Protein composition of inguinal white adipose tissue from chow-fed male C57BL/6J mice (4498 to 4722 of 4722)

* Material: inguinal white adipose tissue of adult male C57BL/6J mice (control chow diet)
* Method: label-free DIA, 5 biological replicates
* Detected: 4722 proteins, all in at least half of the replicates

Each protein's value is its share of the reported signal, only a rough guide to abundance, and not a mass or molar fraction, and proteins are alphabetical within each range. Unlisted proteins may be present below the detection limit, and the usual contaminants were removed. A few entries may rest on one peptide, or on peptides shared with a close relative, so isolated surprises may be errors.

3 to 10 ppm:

| gene | description |
| --- | --- |
| Abcg1 | ATP-binding cassette sub-family G member 1 |
| Acsm5 | Acyl-coenzyme A synthetase ACSM5, mitochondrial |
| Akap8l | A-kinase anchor protein 8-like |
| Ankib1 | Ankyrin repeat and IBR domain-containing protein 1 |
| Arhgap26 | Rho GTPase-activating protein 26 |
| Atg12 | Ubiquitin-like protein ATG12 |
| Atp11a | Phospholipid-transporting ATPase IH |
| Atp9a | Probable phospholipid-transporting ATPase IIA |
| Aven | Cell death regulator Aven |
| B4galt1 | Beta-1,4-galactosyltransferase 1 |
| Baiap2 | BAR/IMD domain-containing adapter protein 2 |
| Bcl7c/Bcl7b/Bcl7a | B-cell CLL/lymphoma 7 protein family member C |
| Bcr | Breakpoint cluster region protein |
| Casp12 | Caspase-12 |
| Cd3d | T-cell surface glycoprotein CD3 delta chain |
| Celf2 | CUGBP Elav-like family member 2 |
| Cep250 | Centrosome-associated protein CEP250 |
| Ckmt1 | Creatine kinase U-type, mitochondrial |
| Cox17 | Cytochrome c oxidase copper chaperone |
| Cpne9 | Copine-9 |
| Ctdsp1 | Carboxy-terminal domain RNA polymerase II polypeptide A small phosphatase 1 |
| Ctdspl | CTD small phosphatase-like protein |
| Ctif | CBP80/20-dependent translation initiation factor |
| Cttnbp2nl | CTTNBP2 N-terminal-like protein |
| Dcun1d5 | DCN1-like protein 5 |
| Dpp8 | Dipeptidyl peptidase 8 |
| Dym | Dymeclin |
| Eif2s3y | Eukaryotic translation initiation factor 2 subunit 3, Y-linked |
| Elovl5 | Very long chain fatty acid elongase 5 |
| Fbxo2 | F-box only protein 2 |
| Fcgr3 | Low affinity immunoglobulin gamma Fc region receptor III |
| Fxn | Frataxin, mitochondrial |
| Gatad2b | Transcriptional repressor p66-beta |
| Gdpgp1 | GDP-D-glucose phosphorylase 1 |
| Gnai3 | Guanine nucleotide-binding protein G(i) subunit alpha-3 |
| Grcc10 | Protein C10 |
| Grsf1 | G-rich sequence factor 1 |
| Heatr5b | HEAT repeat-containing protein 5B |
| Hemk2 | Methyltransferase HEMK2 |
| Hsdl1 | Inactive hydroxysteroid dehydrogenase-like protein 1 |
| Icoslg | ICOS ligand |
| Ifitm2 | Interferon-induced transmembrane protein 2 |
| Irak3 | Interleukin-1 receptor-associated kinase 3 |
| Irf2bp2 | Interferon regulatory factor 2-binding protein 2 |
| Isoc2b | Isochorismatase domain-containing protein 2B |
| Itpr2 | Inositol 1,4,5-trisphosphate-gated calcium channel ITPR2 |
| Jcad | Junctional cadherin 5-associated protein |
| Klhdc4 | Kelch domain-containing protein 4 |
| Krt18 | Keratin, type I cytoskeletal 18 |
| Llgl1 | Lethal(2) giant larvae protein homolog 1 |
| Lrch3 | DISP complex protein LRCH3 |
| Ly6c1 | Lymphocyte antigen 6C1 |
| Mb | Myoglobin |
| Mras | Ras-related protein M-Ras |
| Mrpl13 | Large ribosomal subunit protein uL13m |
| Mrpl49 | Large ribosomal subunit protein mL49 |
| Myh14 | Myosin-14 |
| Nacc1 | Nucleus accumbens-associated protein 1 |
| Nars2 | Asparaginyl-tRNA synthetase |
| Ndufaf5 | Arginine-hydroxylase NDUFAF5, mitochondrial |
| Ndufb6 | NADH dehydrogenase [ubiquinone] 1 beta subcomplex subunit 6 |
| Nova2 | RNA-binding protein Nova-2 |
| Paxbp1 | PAX3- and PAX7-binding protein 1 |
| Pde8a | High affinity cAMP-specific and IBMX-insensitive 3',5'-cyclic phosphodiesterase 8A |
| Pes1 | Pescadillo homolog |
| Phf11 | PHD finger protein 11 |
| Phospho1 | Phosphoethanolamine/phosphocholine phosphatase |
| Pikfyve | 1-phosphatidylinositol 3-phosphate 5-kinase |
| Plekha1 | Pleckstrin homology domain-containing family A member 1 |
| Plxnd1 | Plexin-D1 |
| Ppp1r3a | Protein phosphatase 1 regulatory subunit 3A |
| Ppp6r2 | Serine/threonine-protein phosphatase 6 regulatory subunit 2 |
| Prmt3 | Protein arginine N-methyltransferase 3 |
| Prp4k | Serine/threonine-protein kinase PRP4 homolog |
| Q5EBG8 | Uncharacterized protein C1orf50 homolog |
| Q8C3W1 | Uncharacterized protein C1orf198 homolog |
| Rmnd5a | E3 ubiquitin-protein ligase RMND5A |
| Rpp30 | Ribonuclease P protein subunit p30 |
| Rrad | GTP-binding protein RAD |
| Rrm2b | Ribonucleoside-diphosphate reductase subunit M2 B |
| Sash1 | SAM and SH3 domain-containing protein 1 |
| Selenon | Selenoprotein N |
| Slc33a1 | Acetyl-coenzyme A transporter 1 |
| Slc6a13 | Sodium- and chloride-dependent GABA transporter 2 |
| Slc9a7 | Sodium/hydrogen exchanger 7 |
| Snap47 | Synaptosomal-associated protein 47 |
| Taf5 | Transcription initiation factor TFIID subunit 5 |
| Timmdc1 | Complex I assembly factor TIMMDC1, mitochondrial |
| Tle5 | TLE family member 5 |
| Tsc1 | Hamartin |
| Utp15 | U3 small nucleolar RNA-associated protein 15 homolog |
| Vps37a | Vacuolar protein sorting-associated protein 37A |
| Vps8 | Vacuolar protein sorting-associated protein 8 homolog |
| Vrk3 | Serine/threonine-protein kinase VRK3 |
| Znf22 | Zinc finger protein 22 |
| Znf638 | Zinc finger protein 638 |

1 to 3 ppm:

| gene | protein name |
| --- | --- |
| Aagab | Alpha- and gamma-adaptin-binding protein p34 |
| Abcb6 | ATP-binding cassette sub-family B member 6 |
| Abcg3 | ATP-binding cassette sub-family G member 3 |
| Abhd10 | Palmitoyl-protein thioesterase ABHD10, mitochondrial |
| Accs | 1-aminocyclopropane-1-carboxylate synthase-like protein 1 |
| Adamtsl4 | ADAMTS-like protein 4 |
| Akt1 | RAC-alpha serine/threonine-protein kinase |
| Angel2 | Protein angel homolog 2 |
| Arfgap1 | ADP-ribosylation factor GTPase-activating protein 1 |
| Arhgap12 | Rho GTPase-activating protein 12 |
| Asap2 | Arf-GAP with SH3 domain, ANK repeat and PH domain-containing protein 2 |
| Bag2 | BAG family molecular chaperone regulator 2 |
| Bckdk | Branched-chain alpha-ketoacid dehydrogenase kinase |
| Brwd3/Phip | Bromodomain and WD repeat-containing protein 3 |
| Ccdc80 | Coiled-coil domain-containing protein 80 |
| Cd247 | T-cell surface glycoprotein CD3 zeta chain |
| Cgnl1 | Cingulin-like protein 1 |
| Cln5 | Bis(monoacylglycero)phosphate synthase CLN5 |
| Cops7b | COP9 signalosome complex subunit 7b |
| Cystm1 | Cysteine-rich and transmembrane domain-containing protein 1 |
| Dbndd2 | Dysbindin domain-containing protein 2 |
| Ddx47 | Probable ATP-dependent RNA helicase DDX47 |
| Dennd1a | DENN domain-containing protein 1A |
| Dgke | Diacylglycerol kinase epsilon |
| Dhps | Deoxyhypusine synthase |
| Dhx36 | ATP-dependent DNA/RNA helicase DHX36 |
| Dtnbp1 | Dysbindin |
| Edc3 | Enhancer of mRNA-decapping protein 3 |
| Edem3 | ER degradation-enhancing alpha-mannosidase-like protein 3 |
| Enah | Protein enabled homolog |
| Eppk1 | Epiplakin |
| Extl2 | Exostosin-like 2 |
| Fam98a | Protein FAM98A |
| Fbxl8 | F-box/LRR-repeat protein 8 |
| Filip1l | Filamin A-interacting protein 1-like |
| Fndc3a | Fibronectin type-III domain-containing protein 3A |
| Gab1 | GRB2-associated-binding protein 1 |
| Glb1l | Beta-galactosidase-1-like protein |
| Hdac5 | Histone deacetylase 5 |
| Heatr3 | HEAT repeat-containing protein 3 |
| Heph | Hephaestin |
| Ifrd1 | Interferon-related developmental regulator 1 |
| Igfbp4 | Insulin-like growth factor-binding protein 4 |
| Ints10 | Integrator complex subunit 10 |
| Irf2bp1 | Interferon regulatory factor 2-binding protein 1 |
| Itgb1bp1 | Integrin beta-1-binding protein 1 |
| Khnyn | Protein KHNYN |
| Kmo | Kynurenine 3-monooxygenase |
| Lactb | Serine beta-lactamase-like protein LACTB, mitochondrial |
| Ltn1 | E3 ubiquitin-protein ligase listerin |
| Malt1 | Mucosa-associated lymphoid tissue lymphoma translocation protein 1 homolog |
| Map1lc3a | Microtubule-associated protein 1 light chain 3 alpha |
| Mbd2 | Methyl-CpG-binding domain protein 2 |
| Mgat1 | Alpha-1,3-mannosyl-glycoprotein 2-beta-N-acetylglucosaminyltransferase |
| Mib1 | E3 ubiquitin-protein ligase MIB1 |
| Mmrn1 | Multimerin-1 |
| Mrpl40 | Large ribosomal subunit protein mL40 |
| Mrpl44 | Large ribosomal subunit protein mL44 |
| Mrpl46 | Large ribosomal subunit protein mL46 |
| Mrps35 | Small ribosomal subunit protein mS35 |
| Mrps9 | Small ribosomal subunit protein uS9m |
| Nav1 | Neuron navigator 1 |
| Ncor1 | Nuclear receptor corepressor 1 |
| Nedd1 | Protein NEDD1 |
| Nf2 | Merlin |
| Nkiras2 | NF-kappa-B inhibitor-interacting Ras-like protein 2 |
| Nol9 | Polynucleotide 5'-hydroxyl-kinase NOL9 |
| Nufip2 | FMR1-interacting protein NUFIP2 |
| Osbpl6 | Oxysterol-binding protein-related protein 6 |
| P03977 | Ig kappa chain V-III region 50S10.1 |
| Pcm1 | Pericentriolar material 1 protein |
| Pcnt | Pericentrin |
| Peak1 | Inactive tyrosine-protein kinase PEAK1 |
| Pex7 | Peroxisomal targeting signal 2 receptor |
| Pgam5 | Serine/threonine-protein phosphatase PGAM5, mitochondrial |
| Ppip5k2 | Inositol hexakisphosphate and diphosphoinositol-pentakisphosphate kinase 2 |
| Prkcz/Prkci | Protein kinase C zeta type |
| Prpsap1 | Phosphoribosyl pyrophosphate synthase-associated protein 1 |
| Prrg3 | Transmembrane gamma-carboxyglutamic acid protein 3 |
| Psmb5 | Proteasome subunit beta type-5 |
| Psme4 | Proteasome activator complex subunit 4 |
| Rapgef2 | Rap guanine nucleotide exchange factor 2 |
| Rex1bd | Required for excision 1-B domain-containing protein |
| Rexo4 | RNA exonuclease 4 |
| Rnd3 | Rho-related GTP-binding protein RhoE |
| Rnf181 | E3 ubiquitin-protein ligase RNF181 |
| Rngtt | mRNA-capping enzyme |
| Rps14 | Small ribosomal subunit protein uS11 |
| Rtp4 | Receptor-transporting protein 4 |
| Sars2 | Serine--tRNA ligase, mitochondrial |
| Sbno1 | Protein strawberry notch homolog 1 |
| Sdhaf2 | Succinate dehydrogenase assembly factor 2, mitochondrial |
| Serpina7 | Thyroxine-binding globulin |
| Serpind1 | Heparin cofactor 2 |
| Sil1 | Nucleotide exchange factor SIL1 |
| Slc25a31 | ADP/ATP translocase 4 |
| Slc35b4 | Nucleotide sugar transporter SLC35B4 |
| Slc39a10 | Zinc transporter ZIP10 |
| Smcr8 | Guanine nucleotide exchange protein SMCR8 |
| Sorcs2 | VPS10 domain-containing receptor SorCS2 |
| Sp3 | Transcription factor Sp3 |
| Spag7 | Sperm-associated antigen 7 |
| Srr | Serine racemase |
| Stap1 | Signal-transducing adaptor protein 1 |
| Stk11ip | Serine/threonine-protein kinase 11-interacting protein |
| Stk25 | Serine/threonine-protein kinase 25 |
| Tars2 | Threonine--tRNA ligase, mitochondrial |
| Tbc1d8b | TBC1 domain family member 8B |
| Tdrp | Testis development-related protein |
| Tgoln1 | Trans-Golgi network integral membrane protein 1 |
| Tktl2 | Transketolase-like protein 2 |
| Traf7 | E3 ubiquitin-protein ligase TRAF7 |
| Trim67 | Tripartite motif-containing protein 67 |
| Tsen15 | tRNA-splicing endonuclease subunit Sen15 |
| Ttyh2 | Protein tweety homolog 2 |
| Tvp23b | Golgi apparatus membrane protein TVP23 homolog B |
| Ube2g2 | Ubiquitin-conjugating enzyme E2 G2 |
| Unc13d | Protein unc-13 homolog D |
| Vrk2 | Serine/threonine-protein kinase VRK2 |
| Wdr47 | WD repeat-containing protein 47 |
| Xrcc1 | DNA repair protein XRCC1 |
| Yars2 | Tyrosine--tRNA ligase, mitochondrial |
| Zcchc8 | Zinc finger CCHC domain-containing protein 8 |
| Znf185 | Zinc finger protein 185 |
| Znrf2 | E3 ubiquitin-protein ligase ZNRF2 |

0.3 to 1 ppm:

| symbol | protein name |
| --- | --- |
| Calhm6 | Calcium homeostasis modulator protein 6 |
| Gpsm3 | G-protein-signaling modulator 3 |
| Maco1 | Macoilin |
| Maea | E3 ubiquitin-protein transferase MAEA |